# Pseudomonas putida phnX, Phosphonoacetaldehyde hydrolase [Q88KT1]

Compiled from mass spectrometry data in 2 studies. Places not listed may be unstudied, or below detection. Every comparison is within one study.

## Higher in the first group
- 24 h vs 8 h in deepwell plates — Pseudomonas putida KT2440 engineered strain 2595 — 7.3× (n=3)
- 48 h vs 8 h in deepwell plates — Pseudomonas putida KT2440 engineered strain 2595 — 5.3× (n=3)
- CRISPRi of PP_0812, PP_1769 vs control strain — Pseudomonas putida KT2440 isoprenol-producing CRISPRi strains — 5.6× (n=3)
- CRISPRi of PP_0812, PP_4189 vs control strain — Pseudomonas putida KT2440 isoprenol-producing CRISPRi strains — 4.5× (n=3)
- CRISPRi of PP_0813, PP_0814, PP_1769 vs control strain — Pseudomonas putida KT2440 isoprenol-producing CRISPRi strains — 4× (n=3)
- CRISPRi of PP_0813, PP_0814 vs control strain — Pseudomonas putida KT2440 isoprenol-producing CRISPRi strains — 3.5× (n=3)
- CRISPRi of PP_0813, PP_0815, PP_1317 vs control strain — Pseudomonas putida KT2440 isoprenol-producing CRISPRi strains — 5.6× (n=3)
- CRISPRi PP_0368+PP_0528+PP_0812 vs control strain — Pseudomonas putida KT2440 CRISPRi strains engineered for isoprenol production — 2× (n=3)
- CRISPRi PP_0368+PP_0751+PP_0812+PP_0815 vs control strain — Pseudomonas putida KT2440 CRISPRi strains engineered for isoprenol production — 5× (n=3)
- CRISPRi PP_0368+PP_0751+PP_0812 vs control strain — Pseudomonas putida KT2440 CRISPRi strains engineered for isoprenol production — 3.2× (n=3)
- CRISPRi PP_0368+PP_0751+PP_0813 vs control strain — Pseudomonas putida KT2440 CRISPRi strains engineered for isoprenol production — 4.2× (n=3); this study has 15 more such comparisons